== I79_013848 (Elongation factor 2) in Cricetulus griseus ==

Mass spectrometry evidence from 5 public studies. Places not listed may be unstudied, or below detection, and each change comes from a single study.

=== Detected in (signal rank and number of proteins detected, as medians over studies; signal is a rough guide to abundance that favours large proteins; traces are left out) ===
- CHO-K1 cells; #7 of 4400 (3 studies, 4 to 29)
- CHO-K1GS cells; #19 of 4700 (1 study)

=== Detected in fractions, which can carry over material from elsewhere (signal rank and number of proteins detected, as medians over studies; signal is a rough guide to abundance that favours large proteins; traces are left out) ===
- CHO cells, subcellular fractions pooled; #17 of 4600 (1 study)
- CHO cells, culture medium; #17 of 1400 (1 study)